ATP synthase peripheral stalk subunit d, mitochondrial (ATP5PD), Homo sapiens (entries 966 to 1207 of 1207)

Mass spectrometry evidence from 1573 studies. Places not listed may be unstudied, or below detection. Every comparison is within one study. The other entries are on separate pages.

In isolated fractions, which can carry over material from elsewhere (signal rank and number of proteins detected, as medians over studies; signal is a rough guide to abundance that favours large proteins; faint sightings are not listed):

* Jurkat cells, SMA-resistant membranes [rank 410 of 1500 (1 study)]
* BEAS-2B cells, cytoplasm [rank 660 of 3800 (1 study)]
* NB-EBC1 cells, plasma membrane [rank 760 of 5000 (1 study)]
* HL-60 cells, nucleus [rank 460 of 1900 (1 study)]
* umbilical vein endothelial cells, mitochondria (Homo sapiens with Acinetobacter baumannii) [rank 550 of 2600 (1 study)]
* HEK293T cells, lysosomes [rank 580 of 2700 (1 study)]
* SiHa cells, cytoplasm [rank 520 of 2200 (1 study)]
* NCI-H358 tumoroids, extracellular matrix extract [rank 560 of 2500 (1 study)]
* PNT2 cells, membranes [rank 640 of 3000 (1 study)]
* HEK293 cells, nucleoplasm [rank 710 of 3700 (2 studies, 640 to 780)]
* THP-1 macrophages, lipid droplets [rank 460 of 1600 (1 study)]
* virions (Zaire ebolavirus with Homo sapiens) [rank 670 of 3300 (1 study)]
* vascular smooth muscle cells, extracellular vesicles [rank 730 of 3900 (1 study)]
* hippocampus, lysis buffer extract [rank 770 of 4300 (1 study)]
* myoblasts, membranes [rank 660 of 3000 (1 study)]
* HepG2 cells, mitochondria [rank 500 of 1700 (1 study)]
* HD-MB03 cells, nucleus [rank 570 of 2200 (1 study)]
* MDA-MB-231 cells, extracellular vesicles [rank 580 of 2000 (1 study)]
* KE-37 cells, centrosomes [rank 720 of 3000 (1 study)]
* HCT116 cells, cytoplasm [rank 680 of 2700 (1 study)]
* HEK293T cells, microsomes [rank 1100 of 6400 (1 study)]
* NGP cells, plasma membrane [rank 1100 of 5500 (1 study)]
* kidney organoids, cellular fraction [rank 950 of 4100 (1 study)]
* engineered vascular tissue, ECM-enriched extract (guanidine) [rank 1300 of 7800 (1 study)]
* K562 cells, NP-40-soluble fraction [rank 1100 of 5400 (1 study)]
* NCI-H358 cells in decellularized lung scaffold, extracellular matrix extract (Homo sapiens with Rattus norvegicus) [rank 870 of 3000 (1 study)]
* MM.1S cells, cell surface [rank 860 of 2900 (1 study)]
* 16HBE14o- cells, microvesicles (Homo sapiens with Mycobacteroides abscessus) [rank 1100 of 4500 (1 study)]
* white matter, extracellular vesicles [rank 950 of 3500 (1 study)]
* MDA-MB-231 cells, nucleus [rank 1100 of 4600 (1 study)]
* A549 cells, early endosomes (Homo sapiens with Influenza A virus) [rank 1400 of 7400 (1 study)]
* HBEC34-KT cells, culture medium [rank 1200 of 5000 (1 study)]
* kidney organoids, extracellular matrix [rank 1000 of 3500 (1 study)]
* IMR-90 cells, insoluble fraction [rank 1600 of 7300 (1 study)]
* angular gyrus, sarkosyl-insoluble fraction [rank 1700 of 7500 (1 study)]
* A549 cells, late endosomes (Homo sapiens with Influenza A virus) [rank 1700 of 7200 (1 study)]
* metastatic melanoma tissue, extracellular vesicles [rank 1600 of 6000 (1 study)]
* naive pluripotent stem cells, chromatin [rank 1600 of 5600 (1 study)]

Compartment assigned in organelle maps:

* mitochondrion [U2OS cells, Flp-In 293 cells, MRC-5 cells, fibroblasts, HFFF2 cells, liver, HEK293 cells, SGBS adipocytes, THP-1 cells, iNeurons, iPSC-CMs, CFBE41o- cells, A549 cells]

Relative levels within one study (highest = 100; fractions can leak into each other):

* prostate cancer cell lines 100, biliary tract cancer cell lines 75, haematopoietic and lymphoid cancer cell lines 75, endometrium cancer cell lines 63, down to thyroid cancer cells 34
* T47D cells 100, HCC1419 cells 89, CAL-51 cells 84, MCF7 cells 77, down to BT-20 cells 55
* cortical neurons 100, neural progenitor cells 56, induced pluripotent stem cells 34
* hepatocytes 100, Kupffer cells 57, hepatic stellate cells 19, liver sinusoidal endothelial cells 13
* SUP-B15 cells cell surface 100, RS4;11 cells cell surface 65, BV-173 cells cell surface 51, SEM cells cell surface 49, down to BEL-1 cells cell surface 12
* HL-60 cells 100, Kasumi-1 cells 71, MM1 cells 69, SIG-M5 cells 69, down to KG-1a cells 28
* SK-MEL-1 cells 100, SH-4 cells 55, A375 cells 55, RPMI-7951 cells 53, down to SK-MEL-3 cells 48
* TT cells 100, KYSE-270 cells 63, COR-L24 cells 38, SU.86.86 cells 28
* NUGC cells 100, MKN cells 58, HFE cells 48
* fractions of trophectoderm stem cells: nanovesicles 100, whole 10, extracellular vesicles 4
* NCI-H2030 cells 100, K562 cells 83, MCF7 cells 68, SK-MEL-147 cells 67, down to LPS141 cells 47
* MIA PaCa-2 cells 100, Panc 10.05 cells 95, AsPC-1 cells 79, HPAC cells 68, down to SW1990 cells 43
* astrocytes 100, GIN8 cells 63, GIN28 cells 60, GIN31 cells 40
* OVSAHO cells 100, A2780 cells 66, SK-OV-3 cells 57, IGROV1 cells 54, down to ES-2 cells 32
* bone marrow reticulocytes 100
* MCF10A cells 100, BT-549 cells 37, MDA-MB-231 cells 21
* fractions of HEK293T cells: whole 100, REEP5-positive ER membrane vesicles 55, microsomes 41
* fractions of HEK293T cells: whole 100, SEC61b-positive ER membrane vesicles 37, microsomes 30
* fractions of MDA-MB-231 cells: motile vesicles 100, blebbisomes 67, large extracellular vesicles 32, small extracellular vesicles 1

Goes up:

* 6 Gy irradiation (48 h) vs untreated, in PBRM1 knockout cells [human 1BR3-hTERT immortalized fibroblasts]: 1.3x (n=2)
* gemcitabine (20 nM, 24 h) vs untreated [human A375 melanoma cells]: 1.9x (n=3)
* 3D culture vs 2D adherent culture, control shGFP cells [human A673 Ewing sarcoma cells]: 1.3x (n=3)
* osteogenic induction for 14 days vs growth medium (day 0), mock control cells [human ASC/TERT1 adipose-derived mesenchymal stem cells carrying an empty vector]: 1.6x (n=3)
* osteogenic induction for 14 days vs growth medium (day 0), control shRNA cells [human ASC/TERT1 adipose-derived mesenchymal stem cells carrying a control shRNA vector]: 2x (n=3)
* SARS-CoV-2 infection vs mock [primary human brain astrocytes cultured from healthy cortical tissue]: 1.6x (n=3)
* 24 h after induction vs uninduced, both DMSO vehicle [chromatin fraction of human BLaER1 cells]: 1.9x (n=3)
* ARDS vs healthy control [sorted CD14++CD16- classical blood monocytes of adults]: 1.7x (n=4)
* adipogenic differentiation (14 days) vs undifferentiated [human bone marrow-derived mesenchymal stromal cells expanded in culture]: 1.8x (n=5)
* TWS119 (7 µmol/L) vs DMSO [chronically stimulated human primary CD8+ T cells expanded in culture]: 1.9x (n=3)
* neurons vs neural progenitor cells [cortical neurons differentiated from human induced pluripotent stem cells vs neural progenitor cells differentiated from human induced pluripotent stem cells]: 1.7x (n=6)
* cortical organoids (IDMA medium) vs undifferentiated iPSCs [10-week cortical organoids differentiated from human induced pluripotent stem cells vs human induced pluripotent stem cells (UCLiOO017-A-1 line)]: 3.3x (n=3)
* cortical organoids (BrainPhys medium) vs undifferentiated iPSCs [10-week cortical organoids differentiated from human induced pluripotent stem cells vs human induced pluripotent stem cells (UCLiOO017-A-1 line)]: 5.5x (n=3)
* 90 days of differentiation vs undifferentiated stem cells [human neocortex-derived neuroepithelial stem cell cultures]: 1.9x (n=3)
* 120 days of differentiation vs undifferentiated stem cells [human neocortex-derived neuroepithelial stem cell cultures]: 3.4x (n=2)
* rosiglitazone vs solvent control [adipocytes differentiated in culture from stromal vascular fraction cells of human subcutaneous adipose tissue]: 1.6x (n=7)
* HSV-1 infection 36 h vs 0 h [human gingival fibroblasts cultured in vitro]: 1.6x (n=3)
* HSV-1 infection 48 h vs 0 h [human gingival fibroblasts cultured in vitro]: 1.5x (n=3)
* HSV-1 infection 72 h vs 0 h [human gingival fibroblasts cultured in vitro]: 1.9x (n=3)
* MFN2-FLAG re-expression vs MFN2 knockout [human HEK293 cells]: 1.7x (n=5)
* venetoclax-azacitidine resistant subline vs parental [human HL-60 acute myeloid leukemia cells]: 1.6x (n=4)
* RSL3 vs vehicle (DMSO) [human HT-1080 fibrosarcoma cells]: 1.5x (n=3)
* MERS-CoV infection (24 h) vs mock [human Huh7 hepatoma cells]: 1.4x (n=3)
* replicative senescent vs proliferative, both ATP-supplemented [NP-40-insoluble fraction of human IMR90 lung fibroblasts]: 2.1x (n=4)
* Inflachromene (5 days) vs untreated [proliferative early-passage human IMR90 lung fibroblasts]: 2.1x (n=3)
* induced hepatocytes vs iPSCs, both control [induced hepatocytes differentiated from human iPSCs in culture vs human induced pluripotent stem cells]: 1.8x (n=5)
* 9 days of differentiation vs undifferentiated iPSCs [human iPSC-derived NGN2-induced glial-free excitatory neurons (igNeurons) differentiated from iPSCs]: 2.1x (n=3)
* day 40 neurons vs undifferentiated iPSCs [human iPSC-derived NGN2-induced glial-free excitatory neurons (igNeurons) differentiated from iPSCs]: 3.1x (n=3)
* day 7 of neuronal induction vs undifferentiated iPSCs [human iPSC-derived cells carrying doxycycline-inducible NGN2, cultured feeder-free]: 1.8x (n=3)
* day 14 of neuronal induction vs undifferentiated iPSCs [human iPSC-derived cells carrying doxycycline-inducible NGN2, cultured feeder-free]: 1.8x (n=3)
* day 60 vs day 5 of maturation, wild type [human iPSC-derived cardiomyocytes]: 6.5x (n=3)
* day 60 vs day 5 of maturation, cTnC D65A mutant [human iPSC-derived cardiomyocytes]: 3x (n=3)
* day 10 of neuronal differentiation vs undifferentiated iPSCs [human KOLF2.1J iPSCs differentiated into neurons in culture]: 1.5x (n=5)
* day 14 of neuronal differentiation vs undifferentiated iPSCs [human KOLF2.1J iPSCs differentiated into neurons in culture]: 1.9x (n=5)
* day 21 of neuronal differentiation vs undifferentiated iPSCs [human KOLF2.1J iPSCs differentiated into neurons in culture]: 2.1x (n=5)
* day 28 of neuronal differentiation vs undifferentiated iPSCs [human KOLF2.1J iPSCs differentiated into neurons in culture]: 1.6x (n=5)
* day 5 vs day 0 of doxycycline-induced NGN3 differentiation [human NGN3-inducible iPSC-derived neurons (NGN3m line) differentiated in culture]: 2.3x (n=3)
* day 5 vs day 3 of doxycycline-induced NGN3 differentiation [human NGN3-inducible iPSC-derived neurons (NGN3m line) differentiated in culture]: 1.7x (n=3)
* day 7 of differentiation vs day 0 iPSCs [human Ff-I01 iPSCs differentiated into hepatocyte-like cells in 2D culture]: 1.4x (n=3)
* day 11 of differentiation vs day 0 iPSCs [human Ff-I01 iPSCs differentiated into hepatocyte-like cells in 2D culture]: 1.5x (n=3)
* day 13 of differentiation vs day 0 iPSCs [human Ff-I01 iPSCs differentiated into hepatocyte-like cells in 2D culture]: 1.8x (n=3)
* day 17 of differentiation vs day 0 iPSCs [human Ff-I01 iPSCs differentiated into hepatocyte-like cells in 2D culture]: 2.3x (n=2)
* day 21 of differentiation vs day 0 iPSCs [human Ff-I01 iPSCs differentiated into hepatocyte-like cells in 2D culture]: 1.5x (n=3)
* apical-out suspension culture vs Matrigel culture, both in differentiation medium for 6 days [human jejunal enteroids derived from adult stem cells]: 2x (n=4)
* differentiation day 2 (48 h) vs proliferating myoblasts (day -1) [immortalized human KM155C25 skeletal muscle satellite cells]: 1.3x (n=3)
* differentiation day 3 (72 h) vs proliferating myoblasts (day -1) [immortalized human KM155C25 skeletal muscle satellite cells]: 1.5x (n=3)
* differentiation day 4 (96 h) vs proliferating myoblasts (day -1) [immortalized human KM155C25 skeletal muscle satellite cells]: 1.6x (n=3)
* M1 macrophages vs monocytes [monocyte-derived myeloid cells from healthy human blood donors vs monocytes from healthy human blood donors]: 1.7x (n=3)
* M2 macrophages vs monocytes [monocyte-derived myeloid cells from healthy human blood donors vs monocytes from healthy human blood donors]: 1.6x (n=3)
* tamoxifen-resistant (TAMR) vs parental, both serum-starved and unstimulated [human MCF7 breast cancer cells]: 1.7x (n=3)
* cisplatin-resistant vs cisplatin-sensitive [human MDA-MB-231 triple-negative breast cancer cells]: 1.7x (n=3)
* day 2 vs day 0 of adipogenic induction, no inhibitor [human mesenchymal stem cells during induced adipogenic differentiation]: 2.1x (n=3)
* IGF1 supplementation vs none, day 5 of differentiation [primary human myotubes differentiated in culture from skeletal muscle myoblasts in serum-free medium]: 1.7x (n=4)
* IGF1 supplementation vs none, day 8 of differentiation [primary human myotubes differentiated in culture from skeletal muscle myoblasts in serum-free medium]: 1.5x (n=4)
* IGF1 supplementation vs none, day 10 of differentiation [primary human myotubes differentiated in culture from skeletal muscle myoblasts in serum-free medium]: 1.9x (n=4)
* day 10 vs day 1 of differentiation, with IGF1 [primary human myotubes differentiated in culture from skeletal muscle myoblasts in serum-free medium]: 1.8x (n=4)
* RMC-7977 (168 h) vs DMSO [human PANC-1 pancreatic cancer cells]: 1.7x (n=3)
* 500 nM brequinar (7 days) vs DMSO [human PaTu-8902 pancreatic cancer cells]: 1.4x (n=3)
* 5 uM brequinar (7 days) vs DMSO [human PaTu-8902 pancreatic cancer cells]: 1.4x (n=3)
* 5 uM brequinar (24 h) vs DMSO [human PaTu-8988T pancreatic cancer cells]: 1.4x (n=3)
* day 18 vs day 0 of neuronal induction, 2D culture [human ReNcell neural stem cells differentiated into neurons]: 1.6x (n=2)
* day 18 vs day 0 of neuronal induction, 3D culture [human ReNcell neural stem cells differentiated into neurons]: 1.6x (n=2)
* 10 µM TBBPS vs DMSO (8 days) [in vitro differentiated human SGBS adipocytes]: 1.5x (n=4)
* 10 µM TCBPS vs DMSO (8 days) [in vitro differentiated human SGBS adipocytes]: 1.5x (n=4)
* long-term endurance training vs untrained, in men [vastus lateralis skeletal muscle of adult men]: 1.4x (n=9)
* long-term endurance training vs untrained, in women [vastus lateralis skeletal muscle of adult women]: 1.4x (n=8)
* FB23-2 (8 µM, 24 h) vs DMSO [patient-derived SU-DIPGXIII diffuse midline glioma cells]: 2.5x (n=3)
* oxaliplatin vs untreated, both with scramble siRNA [human SW620 colorectal cancer cells]: 1.8x (n=3)
* oxaliplatin vs untreated, both with OGT knockdown [human SW620 colorectal cancer cells]: 2.2x (n=3)
* Semliki Forest virus infection vs mock [human THP-1 cells]: 1.8x (n=4)
* MVA infection (12 h) vs mock-infected (12 h) [PMA-differentiated human THP-1 macrophages]: 1.4x (n=2)
* MVA infection with cytosine arabinoside (12 h) vs mock-infected (12 h) [PMA-differentiated human THP-1 macrophages]: 1.4x (n=2)
* PMA-differentiated M0 macrophages vs undifferentiated THP-1 monocytes [PMA-differentiated human THP-1 macrophages vs human THP-1 cells]: 2.5x (n=3)
* TBXT-inhibiting DARPin D4 vs control DARPin E3_5, both with non-targeting sgRNA [human UM-Chor1 chordoma cells expressing Cas9]: 1.6x (n=3)
* TBXT-inhibiting DARPin D4 vs control DARPin E3_5, both with IGFBP3 knockout [human UM-Chor1 chordoma cells expressing Cas9]: 1.6x (n=3)
* reconditioning with whole blood vs decellularized [tissue-engineered human veins]: 1.3x (n=15)

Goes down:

* dBET6-resistant vs parental [human A1847 ovarian cancer cells]: 1.6x (n=4)
* TYW2 knockout vs wild type [human A375 melanoma cells]: 1.7x (n=6)
* TGS1 knockdown vs control shRNA [human acute myeloid leukaemia cells]: 1.9x (n=3)
* EBV infection (2 days) vs uninfected [primary B cells isolated from human peripheral blood and cultured]: 1.3x (n=3)
* EBV infection (4 days) vs uninfected [primary B cells isolated from human peripheral blood and cultured]: 1.4x (n=3)
* EBV infection (7 days) vs uninfected [primary B cells isolated from human peripheral blood and cultured]: 1.3x (n=3)
* BT-549 triple-negative breast cancer cells vs non-tumorigenic MCF-10A cells [human BT-549 breast cancer cells vs human MCF-10A breast epithelial cells]: 2.6x (n=9)
* development group (neonates and infants) vs children and adults [brain microvessels isolated from post-mortem human cortex]: 1.9x (n=10)
* colon tumour vs non-tumour mucosa [extracellular vesicles isolated from the interstitium of human colon tissue]: 2.3x (n=10)
* primary colorectal cancer tumour vs normal colon tissue [formalin-fixed paraffin-embedded tissue from colorectal cancer patients]: 1.5x (n=16)
* colorectal cancer vs adenoma [colorectal carcinoma tissue vs colorectal adenoma tissue]: 1.5x (n=30)
* UVA irradiation (7 days) vs unirradiated [primary normal human epidermal keratinocytes (NHEK) expanded in culture]: 1.6x (n=3)
* BRG1 knockout after 8 months vs early time point [human HCT116 colorectal cancer cells]: 1.3x (n=2)
* CSC-enriched spheroids in serum-free 3D culture vs adherent parental cells in serum-containing medium [human HCT116 colorectal cancer cells]: 1.5x (n=3)
* Barth syndrome vs non-failing donors [left ventricular heart tissue of humans]: 2.1x (n=13)
* MFN2 knockout vs wild type [human HEK293 cells]: 1.9x (n=5)
* ATP5F1B knockout vs wild type [human HEK293 cells]: 23x (n=3)
* ATPAF1, ATPAF2 and FMC1 triple knockout vs wild type [mitoplasts from human HEK293 cells]: 5.5x (n=2)
* ATP5PD knockout vs wild type [human HEK293T cells]: 10x (n=3)
* MG132 vs DMSO in complete medium [human HEK293T cells]: 1.7x (n=4)
* MG132 vs DMSO in cysteine-free medium [human HEK293T cells]: 1.8x (n=4)
* HNF4A DNA-binding domain deletion vs wild type, at day 9 [hepatic progenitor cells (day 9 of differentiation) derived from human embryonic stem cells]: 2.3x (n=4)
* HNF4A DNA-binding domain deletion vs wild type, at day 16 [immature hepatocytes (day 16 of differentiation) derived from human embryonic stem cells]: 2.3x (n=4)
* 25 µM mitragynine (24 h) vs DMSO vehicle [human HT-29 colorectal adenocarcinoma cells]: 1.5x (n=5)
* Crohn's disease vs healthy control [intestinal biopsies (ileum or colon) from newly diagnosed, treatment-naive patients and healthy controls]: 1.9x (n=67)
* chronic BRAF-inhibitor resistant vs parental, both DMSO-treated [human K029A melanoma cells]: 1.6x (n=3)
* MYLIP knockdown vs non-targeting control [lysosomes isolated by Lyso-IP from human K562 CRISPRi cells (total lysosomal extract)]: 1.4x (n=3)
* chromophobe renal cell carcinoma tumour vs adjacent healthy kidney tissue [adjacent non-tumour kidney tissue from patients with chromophobe renal cell carcinoma]: 1.8x (n=10)
* diabetic kidney disease vs non-diseased kidney [formalin-fixed paraffin-embedded kidney explant tissue from humans]: 1.6x (n=5)
* day 34 vs day 22 of differentiation [kidney organoids differentiated from human induced pluripotent stem cells]: 1.9x (n=3)
* hepatocellular carcinoma tumor vs adjacent non-tumor tissue [liver tissue from patients with hepatocellular carcinoma]: 2.3x (n=124)
* lymphocyte-rich hepatocellular carcinoma vs adjacent normal tissue [formalin-fixed paraffin-embedded liver tissue from patients with hepatocellular carcinoma]: 2.1x (n=13)
* severe alcohol-related hepatitis vs alcohol-related cirrhosis [RIPA-insoluble protein fraction of human liver tissue]: 1.9x (n=11)
* CL1-5 cell line vs CL1-0 cell line [membrane proteins from human lung adenocarcinoma cell lines]: 2.4x (n=3)
* TR-57 (150 nM, 48 h) vs DMSO vehicle [human MDA-MB-231 triple-negative breast cancer cells]: 2.8x (n=11)
* MDA-MB-231 triple-negative breast cancer cells vs non-tumorigenic MCF-10A cells [human MDA-MB-231 breast cancer cells vs human MCF-10A breast epithelial cells]: 4.8x (n=9)
* formalin-fixed paraffin-embedded vs fresh frozen preservation [WHO grade I meningioma tumour tissue from patients]: 1.6x (n=8)
* pancreatic ductal adenocarcinoma vs normal [formalin-fixed paraffin-embedded pancreas tissue from people]: 1.7x (n=9)
* PC3 prostate cancer cells vs benign RWPE-1 cells, both in MEM [human PC3 prostate cancer cells vs human RWPE-1 benign prostate epithelial cells]: 1.7x (n=3)
* 48 h after enzymatic dissociation vs undissociated monolayer [human induced pluripotent stem cell-derived retinal pigment epithelium monolayers]: 1.4x (n=3)
* periprosthetic joint infection vs non-infectious arthroplasty failure [sonicate fluid from arthroplasty components removed at revision surgery from people]: 1.8x (n=24)

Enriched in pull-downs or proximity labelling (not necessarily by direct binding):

* TRIM25-R54P vs no TRIM25 (knockout), 32 h after Sindbis virus infection [TRIM25 co-immunoprecipitations from TRIM25-knockout human 293T cells with doxycycline-inducible TRIM25]: 17x (n=3)
* HA-SARS-CoV-2 NSP6 pull-down vs control pull-down [anti-HA pull-downs from human A549 cells expressing HA-tagged viral proteins]: 36x (n=4)
* V5-FFAR2 pull-down vs V5-EGFP pull-down, both after IFNα [anti-V5 pull-downs from human A549 cells expressing doxycycline-induced V5-tagged proteins]: quantified only in FFAR2 IFN (n=3)
* TMEM126A-Flag pull-down vs wild-type control, digitonin [anti-FLAG pull-downs from human cultured cells]: 3.6x (n=3)
* modified AMANZI A RNA pull-down vs sense control RNA pull-down [RNA pull-downs from nuclear extract of human cultured cells]: quantified only in AMANZI A modified (n=3)
* AMANZI G RNA pull-down vs sense control RNA pull-down [RNA pull-downs from nuclear extract of human cultured cells]: quantified only in AMANZI G (n=3)
* ATP5A pull-down vs mitochondrial-targeted control, empty vector, DMSO [streptavidin pull-downs of mitochondrial fractions from human cultured cells expressing TurboID (BF) fusions]: 8.7x (n=3)
* ADAR1 p150 EAA mutant bait vs GFP control bait, no interferon [tagged-bait pull-downs from human Flp-In T-REx 293 cells]: 2.5x (n=3)
* V5-MOSPD2 pull-down vs untagged control pull-down [anti-V5 nanobody pull-downs from Toxoplasma gondii ME49-infected human foreskin fibroblasts]: quantified only in V5-MOSPD2 bait (n=2)
* wild-type envelope pull-down vs control pull-down [anti-FLAG pull-downs from human HaCaT keratinocytes expressing FLAG-tagged dengue virus envelope protein]: 3.3x (n=3)
* TOM20-miniTurbo BioID vs CPT1A-miniTurbo BioID control [streptavidin pull-downs of biotinylated proteins from human HCT116 cells expressing endogenous miniTurbo fusions]: 7.2x (n=2)
* anti-p62 immunoprecipitation vs IgG control, tetrasomy 5 cells with DMSO [immunoprecipitates from human HCT116 colon carcinoma cells]: quantified only in 5/4 p62 DMSO (n=4)
* FLAG-SFXN4 pull-down vs control pull-down [anti-FLAG pull-downs from human HEK293 cells]: 11x (n=3)
* COX4-FLAG pull-down vs untagged control [anti-FLAG pull-downs from human HEK293 cells]: 7.3x (n=3)
* ATP5MG-tFT pull-down vs ILE-Deg-tFT pull-down [GFP-Trap pull-downs from human HEK293 Flp-In T-REx cells]: 3.9x (n=4)
* ATP5MG-tFT pull-down vs pull-down from cells without fusion protein [GFP-Trap pull-downs from human HEK293 Flp-In T-REx cells]: 2.6x (n=4)
* 10 µM P4:30 probe vs DMSO without probe [streptavidin pull-downs of probe-labeled proteins from HEK293 cell lysate]: 2.3x (n=4, technical repeats)
* SLC6A8 wild-type pull-down vs GFP alone [Strep-Tactin pull-downs from human HEK293 Jump-In cells expressing Strep-HA tagged bait]: 25x (n=2)
* MTS-APEX2 labelling pull-down vs negative control [streptavidin pull-downs of biotin-labelled proteins from human HEK293 cells expressing mitochondrial matrix-targeted APEX2]: 100x (n=3)
* Drp1 nanotrap D7 pull-down vs GFP-Trap control [anti-Drp1 nanotrap and GFP-Trap pull-downs from soluble lysates of human HEK293 cells]: 2.4x (n=3)
* anti-SSBP1 antibody vs control IgG [antibody-guided proximity-labeling pull-downs from human HEK293T cells]: 26x (n=3)
* anti-TOMM20 antibody vs control IgG [antibody-guided proximity-labeling pull-downs from human HEK293T cells]: 9x (n=3)
* ALFA-calnexin pull-down vs empty vector pull-down [anti-ALFA pull-downs from human HEK293T CNX knockout cells]: quantified only in ALFA-CNX (n=3)
* ARL6IP1 homodimer (V1-ARL6IP1/V2-ARL6IP1) pull-down vs Venus control [GFP-Trap pull-downs from human HEK293T cells transiently expressing split-Venus constructs]: quantified only in ARL6IP1 homodimer (n=3)
* ARL6IP1-FAM134B heterodimer (V1-ARL6IP1/V2-FAM134B) pull-down vs Venus control [GFP-Trap pull-downs from human HEK293T cells transiently expressing split-Venus constructs]: quantified only in Heterodimer (n=3)
* FAM134C homodimer pull-down vs Venus fragments alone [anti-GFP pull-downs from human HEK293T cells transiently expressing split-Venus fragments]: 15x (n=3)
* FAM134B BiCAP pull-down vs control vector pull-down [anti-GFP BiCAP pull-downs from human HEK293T cells co-expressing V1 and V2 constructs]: 3.5x (n=3)
* FAM134B BiCAP pull-down vs control vector pull-down, both with Torin 1 [anti-GFP BiCAP pull-downs from human HEK293T cells co-expressing V1 and V2 constructs]: 3x (n=3)
* TTC30A wild type pull-down vs RAF1 control pull-down [Strep-Tactin pull-downs from human HEK293T cells transiently transfected with Strep/FLAG-tagged bait]: 2.5x (n=6)
* induced MC089-FLAG pull-down vs empty vector pull-down [anti-FLAG pull-downs from human HEK293T cells]: quantified only in MC089 induced (n=4)
* SunTag-tagged PFN1 C71G vs untagged PFN1 C71G [streptavidin pull-downs from methanol-fixed human HEK293T cells expressing profilin 1 variants, labelled in trans with antibody-APEX2]: quantified only in C71G SunTag (n=3)
* MCP-BEL1-VP16x2 pull-down vs unfused MCP pull-down [anti-FLAG pull-downs from human HEK293T cells expressing dCas9 and a CXCR4-targeting gRNA]: quantified only in BEL1-VP16x2 (n=4)
* ER-tag anti-HA IP vs control-tag IP [human HEK293T cells expressing EMC3-mScarlet epitope-tag constructs]: quantified only in ER IP (n=3)
* FRMD3-V5 anti-V5 pull-down vs empty vector anti-V5 pull-down [anti-V5 immunoprecipitates from human HK-2 cells overexpressing FRMD3-V5 vs anti-V5 immunoprecipitates from human HK-2 cells transduced with empty vector]: quantified only in FRMD3-V5 IP (n=3)
* LAMTOR1-GFP pull-down vs GFP alone, in USP32 wild-type cells [GFP-Trap pull-downs from transfected human RPE-1 cells]: 2.5x (n=3)
* GFP-FAM134B pull-down vs GFP alone [anti-GFP pull-downs from human U2OS cells]: 11x (n=3)
* TurboID-MAFG proximity labeling vs TurboID-NLS control [streptavidin pull-downs of biotinylated proteins from human WM164 melanoma cells expressing TurboID]: 2.5x (n=3)

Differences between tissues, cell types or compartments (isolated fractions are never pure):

* primary adipocytes vs stromal vascular fraction [Homo sapiens]: 1.5x higher (n=7)
* density fraction 4 (endo-lysosomal-enriched EVs) vs fraction 1 (plasma membrane-enriched EVs) [extracellular vesicles isolated by density gradient from postmortem brain tissue of individuals with Alzheimer's disease]: 2x higher (n=8)
* density fraction 7 (mitochondria-enriched EVs) vs fraction 4 (endo-lysosomal-enriched EVs) [extracellular vesicles isolated by density gradient from postmortem brain tissue of individuals with Alzheimer's disease]: 18x higher (n=8)
* density fraction 8 vs fraction 1 [extracellular vesicles isolated by density gradient from postmortem brain tissue of individuals with Alzheimer's disease]: 59x higher (n=5)
* membrane/organelle fraction vs cytosol, resting cells [Homo sapiens CD4+ T cells]: 5.7x higher (n=3)
* CD8+ T cells vs B cells [Homo sapiens]: 2.1x lower (n=4)
* isolated cerebral vessels vs bulk cortical tissue [cortical brain tissue of healthy adult humans]: 2.6x higher (n=4)
* nucleus vs cytoplasm in mock-infected cells [Homo sapiens cultured cells]: 6.4x lower (n=4)
* fibroblastic foci vs IPF alveoli [laser-capture microdissected formalin-fixed lung tissue from humans]: 3.9x higher (n=12)
* nuclear vs cytoplasmic fraction, mock-infected [Homo sapiens foreskin fibroblasts]: 3.5x lower (n=3)
* microsomes vs cell lysate [human HEK293T cells expressing cleavable epitope-tagged REEP5]: 2.5x lower (n=3)
* microsomes vs cell lysate [human HEK293T cells expressing cleavable epitope-tagged SEC61b]: 3.1x lower (n=3)
* hepatic stellate cells vs hepatocytes [Homo sapiens]: 4x lower (n=3)
* 30,000 g pellet vs 10,000 g pellet [extracellular vesicles from conditioned medium of human Jurkat cells]: 3.6x lower (n=3)
* 100,000 g pellet vs 10,000 g pellet [extracellular vesicles from conditioned medium of human Jurkat cells]: 11x lower (n=3)
* KURAMOCHI vs OVSAHO cells [Homo sapiens]: 2.2x lower (n=6)
* liver sinusoidal endothelial cells vs hepatocytes [Homo sapiens]: 7.5x lower (n=3)
* MoVes vs small EVs [extracellular vesicles from human MDA-MB-231 breast cancer cells]: 280x higher (n=3)
* monocytes vs CD8+ T cells [Homo sapiens]: 1.6x higher (n=4)
* hSYN1::dTomato+ neurons vs SOX2::EGFP+ progenitors at day 40 [Homo sapiens]: 1.3x higher (n=3)
* hSYN1::dTomato+ neurons vs SOX2::EGFP+ progenitors at day 60 [Homo sapiens]: 1.5x higher (n=3)
* hSYN1::dTomato+ neurons vs SOX2::EGFP+ progenitors at day 90 [Homo sapiens]: 1.6x higher (n=3)
* hSYN1::dTomato+ neurons vs SOX2::EGFP+ progenitors at day 120 [Homo sapiens]: 1.3x higher (n=3)
* PC3 vs 22RV1 cells, both vehicle controls in full medium [Homo sapiens]: 3.5x lower (n=2)
* small extracellular vesicles vs cell lysate [human SW480 colorectal cancer cells]: quantified only in SW480 lysate (n=3)
* small membrane-bound remnants vs cell lysate [human SW480 colorectal cancer cells]: quantified only in SW480 lysate (n=3)
* small membrane-bound remnants vs cell lysate [human SW620 colorectal cancer cells]: 2.6x lower (n=3)
* extracellular vesicles vs whole cell lysate [Homo sapiens trophectoderm stem cells]: 2.5x lower (n=6)
* white matter vs cortex in control brain [laser-microdissected formalin-fixed post-mortem human brain tissue]: 3x lower (n=3)

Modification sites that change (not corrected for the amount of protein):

* K72 acetylation (O75947): HDAC3 knockout with catalytically inactive HDAC3 vs wild type [human HAP1 cells]: 1.3x lower (n=3)